**CTHT_0056990 Putative dynein intermediate chain protein, Chaetomium thermophilum**

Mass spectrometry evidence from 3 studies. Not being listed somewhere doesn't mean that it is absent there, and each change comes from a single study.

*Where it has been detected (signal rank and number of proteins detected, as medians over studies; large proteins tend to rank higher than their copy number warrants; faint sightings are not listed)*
• mycelium  no. 1300 of 3700 (1 study)
• cultured cells  no. 1900 of 5000 (1 study)

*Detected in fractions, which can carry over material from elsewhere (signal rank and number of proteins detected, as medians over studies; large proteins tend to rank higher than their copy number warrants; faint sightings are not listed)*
• cultured cells, high-molecular-weight SEC fractions  no. 560 of 3000 (1 study)